# nonC (Serine/threonine-protein kinase Smg1) in Drosophila melanogaster

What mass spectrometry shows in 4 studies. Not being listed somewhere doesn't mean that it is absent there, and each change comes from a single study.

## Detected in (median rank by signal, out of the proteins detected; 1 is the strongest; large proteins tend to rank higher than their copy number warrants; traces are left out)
- S2R+ cells; rank 1400 of 4200 (1 study)
- larva; rank 3300 of 5000 (1 study)
- prepupa; rank 4100 of 6900 (1 study)

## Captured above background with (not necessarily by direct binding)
- anti-GFP pull-downs from ovaries of transgenic Drosophila melanogaster flies; Nanos-GFP pull-down vs GFP alone: quantified only in Nanos (n=3)
- anti-GFP pull-downs from salivary glands of third instar Drosophila melanogaster larvae; MIM-Emerald pull-down vs yw control pull-down: 6.3× (n=4)